Title: AQuaPorin or aquaglyceroporin related (aqp-2) in Caenorhabditis elegans

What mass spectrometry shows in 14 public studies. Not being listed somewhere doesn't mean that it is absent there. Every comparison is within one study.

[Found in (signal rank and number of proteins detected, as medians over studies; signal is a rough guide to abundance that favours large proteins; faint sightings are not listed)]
* whole body (Caenorhabditis elegans with Salmonella enterica) [rank 150 of 320 (1 study)]
* dauer larva [rank 620 of 3100 (1 study)]
* whole body [rank 1100 of 5100 (4 studies, 840 to 1600)]
* larva [rank 1000 of 3300 (1 study)]
* whole organism [rank 2000 of 4800 (4 studies, 800 to 2400)]
* young adult [rank 2900 of 5400 (1 study)]

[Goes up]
* GCN1 mutant vs wild type, young [polysome fraction of Caenorhabditis elegans]: quantified only in GCN1 young (n=3)
* daf-2(e1370) vs wild type, both at day 15 of adulthood [whole adult C. elegans worms]: quantified only in daf-2 day 15 (n=4)
* adult day 12 vs adult day 2, both control RNAi [whole adult Caenorhabditis elegans worms fed E. coli HT115]: 1.7x (n=5)

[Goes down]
* L3 larvae (exiting dauer) vs dauer larvae [whole daf-2(e1370) mutant Caenorhabditis elegans larvae]: 3x (n=3)
* day 5 vs day 1 of adulthood, wild type [whole adult C. elegans worms]: 1.7x (n=4)
* day 15 vs day 1 of adulthood, wild type [whole adult C. elegans worms]: quantified only in WT day 1 (n=4)

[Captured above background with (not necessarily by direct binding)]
* SUTU-7::TurboID pull-down vs rab-3 promoter TurboID control pull-down [streptavidin pull-downs from whole-worm lysates of Caenorhabditis elegans]: 4.6x (n=3)
* SUTU-7::TurboID pull-down in maco-1 mutant vs SEC-61.B TurboID control [streptavidin pull-downs of biotinylated proteins from whole L4/young adult Caenorhabditis elegans MP3 strain]: 2.3x (n=3)